gamma-Glutamylhistidine

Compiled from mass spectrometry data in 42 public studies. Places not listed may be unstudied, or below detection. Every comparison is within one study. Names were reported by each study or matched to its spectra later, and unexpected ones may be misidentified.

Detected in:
- blood plasma (Homo sapiens) — 11 studies
- blood serum (Homo sapiens) — 4 studies
- blood plasma (Mus musculus) — 4 studies
- blood serum (Mus musculus) — 3 studies
- skeletal muscle (Bos taurus) — 2 studies
- urine (Homo sapiens) — 2 studies
- cecal contents (Mus musculus) — 2 studies
- right ventricle (Rattus norvegicus) — 2 studies
- edible part (Allium cepa) — 1 study
- edible part (Allium sativum) — 1 study
- MDCK cells (Canis lupus familiaris) — 1 study
- edible part (Cicer arietinum) — 1 study
- edible part (Glycine max) — 1 study
- latex (Hevea brasiliensis) — 1 study
- blood serum (Homo sapiens with Plasmodium falciparum) — 1 study
- liver (Homo sapiens) — 1 study
- feces (Homo sapiens) — 1 study
- cerebrospinal fluid (Homo sapiens) — 1 study
- A549 cells (Homo sapiens) — 1 study
- IMR-90 cells (Homo sapiens) — 1 study
- cecal contents (Mus musculus with Clostridioides difficile) — 1 study
- feces (Mus musculus) — 1 study
- blood plasma (Mus musculus with Plasmodium chabaudi) — 1 study
- cecum (Mus musculus with Escherichia coli) — 1 study
- cecum (Mus musculus) — 1 study
- Fh1fl/fl cells (Mus musculus) — 1 study
- Fh1-/- cells (Mus musculus) — 1 study
- cultured kidney cells (Mus musculus) — 1 study
- colon mucosa (Mus musculus) — 1 study
- proximal small intestine contents (Mus musculus) — 1 study
- mid small intestine contents (Mus musculus) — 1 study
- distal small intestine contents (Mus musculus) — 1 study
- gastrocnemius muscle (Mus musculus) — 1 study
- edible part (Musa acuminata) — 1 study
- edible part (Phaseolus vulgaris) — 1 study
- hippocampus (Rattus norvegicus) — 1 study
- blood plasma (Rattus norvegicus) — 1 study
- feces (microbial community with Homo sapiens) — 1 study

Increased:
- human A549 lung cancer cells with doxycycline-inducible NRF2 shRNA and luciferase control | A-485 vs DMSO, both with doxycycline | 1.7× (n=4)
- serum of male C57BL/6 STAM-model mice at 10 weeks of age | STZ plus high-fat diet (STAM) vs control at 10 weeks of age | 1.6× (n=5)
- cecal content of cefoperazone-treated adult C57BL/6 mice | 30 h after C. difficile challenge vs before challenge | 1.7× (n=7)
- luminal contents of the cecum of C57BL/6 mice | amoxicillin vs vehicle | 3.8× (n=6)
- cooked pectoralis profundus muscle of Black Angus cattle | pasture-finished vs grain-finished | 1.7× (n=18)

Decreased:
- blood plasma of healthy adults with overweight or obesity | high-dose glucagon infusion 4 h vs before infusion | 1.7× (n=10)
- blood plasma of healthy adults with overweight or obesity | high-dose glucagon infusion 71 h vs before infusion | 1.9× (n=10)
- blood plasma of healthy adults with overweight or obesity | high-dose glucagon vs placebo, both at 71 h of infusion | 1.5× (n=10)
- stool of people with primary Clostridioides difficile infection | week 4 vs week 1 after diagnosis | 2.3× (n=36)
- canine MDCK kidney cells | Exoc5 knockdown vs control | 2.1× (n=6)